## protein kinase C, delta binding protein (Prkcdbp) in Rattus norvegicus [ENSRNOP00000024119]

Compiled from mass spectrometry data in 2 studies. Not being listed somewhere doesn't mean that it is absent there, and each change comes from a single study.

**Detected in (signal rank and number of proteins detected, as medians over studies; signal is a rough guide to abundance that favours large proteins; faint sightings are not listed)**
* right atrium; #670 of 5700 (1 study)
* left atrium; #730 of 5600 (1 study)
* left ventricle; #740 of 5400 (1 study)
* right ventricle; #840 of 5300 (1 study)

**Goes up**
* Tbx18 transduction vs GFP transduction — neonatal rat ventricular myocytes in culture — 1.4× (n=5)